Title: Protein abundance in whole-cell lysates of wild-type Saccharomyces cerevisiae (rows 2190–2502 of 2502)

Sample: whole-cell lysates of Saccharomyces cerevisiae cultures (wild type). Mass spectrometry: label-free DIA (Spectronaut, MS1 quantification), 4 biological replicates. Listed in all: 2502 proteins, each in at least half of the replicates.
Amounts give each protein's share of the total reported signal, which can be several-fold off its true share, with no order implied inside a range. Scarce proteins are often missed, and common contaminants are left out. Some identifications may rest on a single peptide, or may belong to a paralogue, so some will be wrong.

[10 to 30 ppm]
  ACS1, Acetyl-coenzyme A synthetase 1
  ADD66, Proteasome assembly chaperone 2
  ALG1, Chitobiosyldiphosphodolichol beta-mannosyltransferase
  ANR2, Uncharacterized protein ANR2
  APT2, Adenine phosphoribosyltransferase 2
  ARA2, D-arabinose 1-dehydrogenase
  AVT3, Vacuolar amino acid transporter 3
  BDH2, Probable diacetyl reductase [(R)-acetoin forming] 2
  BEM3, GTPase-activating protein BEM3
  BUD17, Putative pyridoxal kinase BUD17
  BUD2, Inhibitory regulator protein BUD2/CLA2
  CDC24, Cell division control protein 24
  CFT1, Protein CFT1
  CHD1, Chromo domain-containing protein 1
  COG1, Conserved oligomeric Golgi complex subunit 1
  COG8, Conserved oligomeric Golgi complex subunit 8
  CSC1, Calcium permeable stress-gated cation channel 1
  DFG5, Mannan endo-1,6-alpha-mannosidase DFG5
  DMA1, E3 ubiquitin-protein ligase DMA1
  DML1, Protein DML1
  DNF1, Phospholipid-transporting ATPase DNF1
  DUF1, DUB-associated factor 1
  ECM19, Protein ECM19
  ERP4, Protein ERP4
  FAR11, Factor arrest protein 11
  FIP1, Pre-mRNA polyadenylation factor FIP1
  FUN26, Nucleoside transporter FUN26
  GEA1, ARF guanine-nucleotide exchange factor 1
  GOR1, Glyoxylate reductase 1
  GOT1, Protein transport protein GOT1
  GPA2, Guanine nucleotide-binding protein alpha-2 subunit
  GWT1, GPI-anchored wall transfer protein 1
  GYL1, Probable GTPase-activating protein GYL1
  HAT1, Histone acetyltransferase type B catalytic subunit
  HFI1, SAGA complex subunit HFI1
  HOS3, Histone deacetylase HOS3
  HRT1, RING-box protein HRT1
  HSE1, Class E vacuolar protein-sorting machinery protein HSE1
  IMO32, Probable alcohol acetyltransferase
  IOC2, ISWI one complex protein 2
  IPI1, Pre-rRNA-processing protein IPI1
  ISN1, IMP-specific 5'-nucleotidase 1
  ISW2, ISWI chromatin-remodeling complex ATPase ISW2
  LAG1, Ceramide synthase LAG1
  LSB5, LAS seventeen-binding protein 5
  LSO2, Protein LSO2
  MCD1, Sister chromatid cohesion protein 1
  MDJ1, DnaJ homolog 1, mitochondrial
  MDL1, ATP-dependent permease MDL1, mitochondrial
  MDS3, Negative regulator of sporulation MDS3
  MIT1, Transcriptional regulator MIT1
  MMS2, Ubiquitin-conjugating enzyme variant MMS2
  MNL1, ER degradation-enhancing alpha-mannosidase-like protein 1
  MNT2, Alpha-1,3-mannosyltransferase MNT2
  MOG1, Nuclear import protein MOG1
  MRC1, Mediator of replication checkpoint protein 1
  MRPL15, Large ribosomal subunit protein mL57
  MRPS5, Small ribosomal subunit protein uS5m
  MRPS9, Small ribosomal subunit protein uS9m
  MSW1, Tryptophan--tRNA ligase, mitochondrial
  MTF1, Mitochondrial transcription factor 1
  NNF2, Protein NNF2
  ORC1, Origin recognition complex subunit 1
  PAM17, Presequence translocated-associated motor subunit PAM17, mitochondrial
  PAN2, PAN2-PAN3 deadenylation complex catalytic subunit PAN2
  PDR1, Transcription factor PDR1
  PEP8, Carboxypeptidase Y-deficient protein 8
  PFY1, Profilin
  PHA2, Probable prephenate dehydratase
  PMT5, Dolichyl-phosphate-mannose--protein mannosyltransferase 5
  PMU1, Probable phosphoglycerate mutase PMU1
  PPN1, Endopolyphosphatase
  PSK1, Serine/threonine-protein kinase PSK1
  PSK2, Serine/threonine-protein kinase PSK2
  PTC1, Protein phosphatase 2C homolog 1
  PTI1, Protein PTI1
  RAD18, Postreplication repair E3 ubiquitin-protein ligase RAD18
  RAD5, DNA repair protein RAD5
  RAD52, DNA repair and recombination protein RAD52
  RCM1, 25S rRNA (cytosine(2278)-C(5))-methyltransferase
  RFC4, Replication factor C subunit 4
  RFT1, Man(5)GlcNAc(2)-PP-dolichol translocation protein RFT1
  RGD2, Rho-GTPase-activating protein RGD2
  RHO2, GTP-binding protein RHO2
  RPB8, DNA-directed RNA polymerases I, II, and III subunit RPABC3
  RPC17, DNA-directed RNA polymerase III subunit RPC9
  RSC30, Chromatin structure-remodeling complex protein RSC30
  SAN1, Protein SAN1
  SCO1, Protein SCO1, mitochondrial
  SDS3, Transcriptional regulatory protein SDS3
  SEC11, Signal peptidase complex catalytic subunit SEC11
  SEC9, Protein transport protein SEC9
  SEN1, Helicase SEN1
  SIP5, Protein SIP5
  SKP2, F-box protein SKP2
  SKY1, Serine/threonine-protein kinase SKY1
  SLM1, Phosphatidylinositol 4,5-bisphosphate-binding protein SLM1
  SNF5, SWI/SNF chromatin-remodeling complex subunit SNF5
  SNX4, Sorting nexin-4
  SPT20, SAGA complex subunit SPT20
  SPT3, SAGA complex subunit SPT3
  SRC1, Inner nuclear membrane protein SRC1
  TAF2, Transcription initiation factor TFIID subunit 2
  TFB6, General transcription and DNA repair factor IIH subunit TFB6
  TPO4, Polyamine transporter 4
  TRM7, tRNA (cytidine(32)/guanosine(34)-2'-O)-methyltransferase
  TY1A-OL, Transposon Ty1-OL Gag polyprotein
  UBP10, Ubiquitin carboxyl-terminal hydrolase 10
  UTP7, U3 small nucleolar RNA-associated protein 7
  VAM7, Vacuolar morphogenesis protein 7
  VHS2, Protein VHS2
  VMS1, tRNA endonuclease VMS1
  VPS27, Vacuolar protein sorting-associated protein 27
  VPS33, Vacuolar protein sorting-associated protein 33
  XKS1, Xylulose kinase
  YDR061W, Uncharacterized ABC transporter ATP-binding protein YDR061W
  YER134C, Putative magnesium-dependent phosphatase YER134C
  YER152C, Uncharacterized protein YER152C
  YGL082W, Uncharacterized protein YGL082W
  YGP1, Protein YGP1
  YHR122W, MIP18 family protein YHR122W
  YHR127W, Uncharacterized protein YHR127W
  YKL091C, CRAL-TRIO domain-containing protein YKL091C
  YLL032C, KH domain-containing protein YLL032C
  YMC1, Mitochondrial glycine transporter YMC1
  YMR124W, Uncharacterized protein YMR124W
  YMR178W, Uncharacterized protein YMR178W
  YNL040W, Putative alanyl-tRNA editing protein alaX
  YNL193W, Uncharacterized protein YNL193W
  YPR010C-A, UPF0495 protein YPR010C-A

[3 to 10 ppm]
  ADA2, SAGA complex subunit ADA2
  ADI1, Acireductone dioxygenase
  AIM14, Probable metalloreductase AIM14
  AIM6, Altered inheritance of mitochondria protein 6
  AIR1, Protein AIR1
  ALG13, UDP-N-acetylglucosamine transferase subunit ALG13
  ALG3, Dol-P-Man:Man(5)GlcNAc(2)-PP-Dol alpha-1,3-mannosyltransferase
  APL1, AP-2 complex subunit beta
  AQR1, Probable transporter AQR1
  ARG8, Acetylornithine aminotransferase, mitochondrial
  ATG13, Autophagy-related protein 13
  BCD1, Box C/D snoRNA protein 1
  BIM1, Protein BIM1
  BRF1, Transcription factor IIIB 70 kDa subunit
  BRN1, Condensin complex subunit 2
  BUB3, Spindle assembly checkpoint protein BUB3
  BUD4, Bud site selection protein 4
  BUL1, Ubiquitin ligase-binding protein BUL1
  CEF1, Pre-mRNA-splicing factor CEF1
  CFD1, Cytosolic Fe-S cluster assembly factor CFD1
  CIA1, Cytosolic iron-sulfur protein assembly protein 1
  COG3, Conserved oligomeric Golgi complex subunit 3
  COG4, Conserved oligomeric Golgi complex subunit 4
  CSG2, Mannosyl phosphorylinositol ceramide synthase regulatory protein CSG2
  CST26, 2-acyl-1-lysophosphatidylinositol acyltransferase
  CTK1, CTD kinase subunit alpha
  CTS1, Endochitinase
  CUE4, CUE domain-containing protein CUE4
  DCS2, Inactive diphosphatase DCS2
  DIB1, Spliceosomal protein DIB1
  DNA2, DNA replication ATP-dependent helicase/nuclease DNA2
  DSE4, Glucan endo-1,3-beta-D-glucosidase 1
  ECM22, Sterol regulatory element-binding protein ECM22
  ERJ5, ER-localized J domain-containing protein 5
  FMP27, Protein FMP27, mitochondrial
  FTH1, Iron transporter FTH1
  FYV8, Protein FYV8
  GAL11, Mediator of RNA polymerase II transcription subunit 15
  GEF1, Anion/proton exchange transporter GEF1
  GLE1, mRNA export factor GLE1
  HAA1, Transcriptional activator HAA1
  HXT6, High-affinity hexose transporter HXT6
  JJJ1, J protein JJJ1
  KIP3, Kinesin-like protein KIP3
  KTD1, Protein-toxin resistance protein KTD1
  LSM1, LSM1-LSM7 complex subunit LSM1
  MDL2, ATP-dependent permease MDL2, mitochondrial
  MET13, Methylenetetrahydrofolate reductase 2
  MKC7, Aspartic proteinase MKC7
  MKS1, Negative regulator of RAS-cAMP pathway
  MLH1, DNA mismatch repair protein MLH1
  MMS1, E3 ubiquitin-protein ligase linker protein MMS1
  MOB2, CBK1 kinase activator protein MOB2
  MOD5, tRNA dimethylallyltransferase
  MRPL40, Large ribosomal subunit protein uL24m
  MSC2, Probable zinc transporter MSC2
  MSC3, Meiotic sister-chromatid recombination protein 3
  MTR3, Exosome complex component MTR3
  MUB1, MYND-type zinc finger protein MUB1
  NAB6, RNA-binding protein NAB6
  NBA1, Protein NBA1
  NCS6, Cytoplasmic tRNA 2-thiolation protein 1
  NVJ1, Nucleus-vacuole junction protein 1
  ORC6, Origin recognition complex subunit 6
  OXR1, Oxidation resistance protein 1
  PAL1, Protein PAL1
  PBN1, Protein PBN1
  PEP3, Vacuolar membrane protein PEP3
  PER33, Pore and endoplasmic reticulum protein of 33 kDa
  PEX14, Peroxisomal membrane protein PEX14
  PIC2, Mitochondrial phosphate carrier protein 2
  PIH1, Protein interacting with Hsp90 1
  PMC1, Calcium-transporting ATPase 2
  PMD1, Negative regulator of sporulation PMD1
  PPH3, Serine/threonine-protein phosphatase 4 catalytic subunit
  PPM1, Leucine carboxyl methyltransferase 1
  PRP3, U4/U6 small nuclear ribonucleoprotein PRP3
  PSR1, Phosphatase PSR1
  RHB1, GTP-binding protein RHB1
  RNH202, Ribonuclease H2 subunit B
  RPC19, DNA-directed RNA polymerases I and III subunit RPAC2
  RPS21B, Small ribosomal subunit protein eS21B
  RQT4, RQC trigger complex subunit RQT4
  RRD1, Serine/threonine-protein phosphatase 2A activator 1
  RSM24, Small ribosomal subunit protein mS35
  SAP1, Protein SAP1
  SDH2, Succinate dehydrogenase [ubiquinone] iron-sulfur subunit, mitochondrial
  SDT1, Suppressor of disruption of TFIIS
  SET1, Histone-lysine N-methyltransferase, H3 lysine-4 specific
  SIL1, Nucleotide exchange factor SIL1
  SMC2, Structural maintenance of chromosomes protein 2
  SMC4, Structural maintenance of chromosomes protein 4
  SMD3, Small nuclear ribonucleoprotein Sm D3
  SNF2, Transcription regulatory protein SNF2
  SNP1, U1 small nuclear ribonucleoprotein 70 kDa homolog
  SOK1, Protein SOK1
  SOL4, 6-phosphogluconolactonase 4
  SPC2, Signal peptidase complex subunit 2
  SPE1, Ornithine decarboxylase
  SPP41, Protein SPP41
  SRP102, Signal recognition particle receptor subunit beta
  SSA3, Heat shock protein SSA3
  STE20, Serine/threonine-protein kinase STE20
  STU1, Protein STU1
  TAD1, tRNA-specific adenosine deaminase 1
  TGL4, Triacylglycerol lipase 4
  THP3, Protein THP3
  TLG1, t-SNARE affecting a late Golgi compartment protein 1
  TOR1, Serine/threonine-protein kinase TOR1
  TPK1, cAMP-dependent protein kinase type 1
  TPM2, Tropomyosin-2
  TRM12, tRNA wybutosine-synthesizing protein 2
  TSC3, Serine palmitoyltransferase-regulating protein TSC3
  TUL1, Transmembrane E3 ubiquitin-protein ligase 1
  TYW3, tRNA wybutosine-synthesizing protein 3
  UBP13, Ubiquitin carboxyl-terminal hydrolase 13
  UBP8, Ubiquitin carboxyl-terminal hydrolase 8
  URN1, Pre-mRNA-splicing factor URN1
  VCX1, Vacuolar calcium ion transporter
  VID22, Vacuolar import and degradation protein 22
  VPS52, Vacuolar protein sorting-associated protein 52
  VPS54, Vacuolar protein sorting-associated protein 54
  VPS75, Vacuolar protein sorting-associated protein 75
  WHI2, Growth regulation protein
  YAP1, AP-1-like transcription factor YAP1
  YCR051W, Ankyrin repeat-containing protein YCR051W
  YDC1, Alkaline ceramidase YDC1
  YEH1, Sterol esterase 1
  YGL140C, Uncharacterized membrane protein YGL140C
  YJR142W, Uncharacterized protein YJR142W
  YKL023W, Uncharacterized protein YKL023W
  YKL075C, Uncharacterized protein YKL075C
  YLR118C, Acyl-protein thioesterase 1
  YMC2, Carrier protein YMC2, mitochondrial
  YML079W, Uncharacterized protein YML079W
  YMR31, Alpha-ketoglutarate dehydrogenase subunit 4, mitochondrial
  YPP1, Cargo-transport protein YPP1
  YRF1-4/YRF1-3/YRF1-7/…, Y' element ATP-dependent helicase protein 1 copy 4
  YRO2, Protein YRO2
  YSA1, ADP-ribose pyrophosphatase
  YSC83, UPF0744 protein YSC83
  YSP2, Membrane-anchored lipid-binding protein YSP2
  ZRT3, Zinc-regulated transporter 3

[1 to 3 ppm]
  AIM3, Altered inheritance of mitochondria protein 3
  CBF2, Centromere DNA-binding protein complex CBF3 subunit A
  CCL1, Cyclin CCL1
  CHZ1, Histone H2A.Z-specific chaperone CHZ1
  CIN2, Tubulin-specific chaperone C
  COX14, Cytochrome c oxidase assembly protein COX14
  DDR48, Stress protein DDR48
  ERR1/ERR2/ERR3, Enolase-related protein 1
  HSF1, Heat shock transcription factor
  IES1, Ino eighty subunit 1
  IES2, Ino eighty subunit 2
  LDB19, Protein LDB19
  MRPL27, Large ribosomal subunit protein mL41
  NNR2, ATP-dependent (S)-NAD(P)H-hydrate dehydratase
  OCA5, Oxidant-induced cell-cycle arrest protein 5
  PEX19, Peroxisomal membrane protein import receptor PEX19
  PPA2, Inorganic pyrophosphatase, mitochondrial
  RPC31, DNA-directed RNA polymerase III subunit RPC7
  RRS1, Regulator of ribosome biosynthesis
  TAF1, Transcription initiation factor TFIID subunit 1
  TOA2, Transcription initiation factor IIA subunit 2
  URM1, Ubiquitin-related modifier 1
  VTI1, t-SNARE VTI1
  YDR415C, Probable aminopeptidase YDR415C
  YGL114W, Putative oligopeptide transporter YGL114W
  YGR250C, Uncharacterized RNA-binding protein YGR250C
  YLR352W, F-box protein YLR352W

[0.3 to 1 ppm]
  ASK10, Activator of SKN7 protein 10
  BOR1, Boron transporter 1
  CWC22, Pre-mRNA-splicing factor CWC22
  IMA3/IMA4/IMA2, Oligo-1,6-glucosidase IMA3
  PRI2, DNA primase large subunit
  SSF2, Ribosome biogenesis protein SSF2
  TSR3, 18S rRNA aminocarboxypropyltransferase
  UGA3, Transcriptional activator protein UGA3
  VRG4, GDP-mannose transporter 1
  YAT2, Carnitine O-acetyltransferase YAT2
  YDL144C, Uncharacterized protein YDL144C
  YMR295C, Uncharacterized protein YMR295C

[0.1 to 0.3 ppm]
  GRX8, Glutaredoxin-8